**XP_017284717.1 – 14-3-3 protein beta/alpha-A in Kryptolebias marmoratus**

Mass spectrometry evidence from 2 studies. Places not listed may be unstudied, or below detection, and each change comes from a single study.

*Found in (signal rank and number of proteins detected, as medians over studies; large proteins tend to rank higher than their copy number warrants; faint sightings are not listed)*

• brain; no. 150 of 810 (1 study)
• gonad; no. 140 of 370 (1 study)
• forebrain; no. 260 of 1200 (1 study)
• liver; no. 290 of 800 (1 study)